Cytosolic 10-formyltetrahydrofolate dehydrogenase (Aldh1l1), Rattus norvegicus

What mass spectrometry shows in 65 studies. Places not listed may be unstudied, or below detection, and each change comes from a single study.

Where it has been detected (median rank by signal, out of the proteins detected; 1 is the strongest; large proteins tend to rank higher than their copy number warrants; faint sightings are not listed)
  liver  #66 of 3000 (14 studies, middle half 44 to 120)
  trigeminal ganglion  #190 of 4800 (1 study)
  primary hepatocytes  #140 of 2200 (1 study)
  medial prefrontal cortex  #320 of 4500 (1 study)
  cerebellum molecular layer  #350 of 5100 (1 study)
  cerebellar white matter  #360 of 4900 (1 study)
  lateral septum  #320 of 3800 (1 study)
  submandibular gland  #410 of 4700 (1 study)
  kidney  #400 of 4000 (6 studies, 270 to 680)
  plantaris muscle  #220 of 1100 (1 study)
  liver microtissues  #200 of 880 (1 study)
  muscle  #330 of 1400 (1 study)
  frontal cortex  #650 of 5800 (2 studies, 390 to 920)
  kidney tubules  #680 of 5900 (1 study)
  hippocampus  #660 of 4200 (10 studies, middle half 460 to 680)
  urine  #530 of 1900 (1 study)
  colon  #530 of 1800 (1 study)
  spinal cord  #970 of 5500 (4 studies, 570 to 1600)
  visual cortex  #580 of 1900 (1 study)
  NR8383 macrophages  #480 of 1300 (1 study)
  medial amygdala  #900 of 4500 (1 study)
  gastrocnemius muscle  #280 of 400 (1 study)
  neocortex  #840 of 3300 (1 study)
  tibialis anterior muscle  #380 of 640 (1 study)
  brain  #910 of 3200 (9 studies, middle half 540 to 1100)
  skeletal muscle  #930 of 2600 (2 studies, 840 to 1000)
  cerebral cortex  #1100 of 3900 (1 study)
  cerebrospinal fluid  #580 of 990 (1 study)
  cortical neurons  #1300 of 4700 (1 study)
  NR8383 cells  #1200 of 3700 (2 studies, 530 to 1800)
  glomerulus  #1700 of 6200 (1 study)
  cochlea  #990 of 2000 (1 study)
  testis  #1300 of 3000 (4 studies, 950 to 1700)
  nucleus accumbens  #2000 of 5900 (2 studies, 840 to 3100)
  spinal dorsal horn  #1100 of 1700 (1 study)
  ovary  #1400 of 2400 (1 study)
  spermatocytes  #2100 of 4300 (1 study)
  lung  #2900 of 7600 (2 studies, 2500 to 3300)
  spermatids  #2400 of 4200 (1 study)

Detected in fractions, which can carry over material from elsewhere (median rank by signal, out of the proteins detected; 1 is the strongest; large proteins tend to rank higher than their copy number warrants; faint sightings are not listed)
  juxtamedullary renal cortex, depleted of abundant proteins  #120 of 1500 (1 study)
  outer renal cortex, depleted of abundant proteins  #130 of 1500 (1 study)
  liver, microsomes  #310 of 5400 (1 study)
  frontal cortex, synaptosomes  #540 of 6700 (1 study)
  primary hepatocytes, culture medium  #180 of 720 (1 study)
  hippocampus, synaptoneurosomes  #650 of 3800 (1 study)

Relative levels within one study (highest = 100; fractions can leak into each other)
  liver 100, kidney 17, skeletal muscle 4, brain 4, down to lung 1
  kidney 100, skeletal muscle 30, testis 21, lung 6
  liver 100, kidney 24, brain 11, testis 7

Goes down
  bile acid diet (1% w/w, 10 days) vs control diet — colonic epithelial cells isolated from male Wistar Munich rats — 1.3-fold (n=5)

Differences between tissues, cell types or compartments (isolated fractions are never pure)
  brain vs liver — Rattus norvegicus — 8.8-fold lower (n=3)
  kidney vs lung — Rattus norvegicus — 25-fold higher (n=8, technical repeats)
  kidney vs liver — Rattus norvegicus — 4.4-fold lower (n=3)
  tubules vs glomeruli, after ex vivo perifusion — Rattus norvegicus — 5.1-fold higher (n=3)
  liver vs brain — Rattus norvegicus — 26-fold higher (n=8, technical repeats)
  lung vs kidney — Rattus norvegicus — 19-fold lower (n=4)
  skeletal muscle vs liver, both fresh frozen — Rattus norvegicus — 4.8-fold lower (n=4)
  leg muscle vs kidney — Rattus norvegicus — 3-fold lower (n=4)
  testis vs liver, both fresh frozen — Rattus norvegicus — 17-fold lower (n=4)
  testis vs kidney — Rattus norvegicus — 4.7-fold lower (n=4)
  testis vs liver — Rattus norvegicus — 13-fold lower (n=3)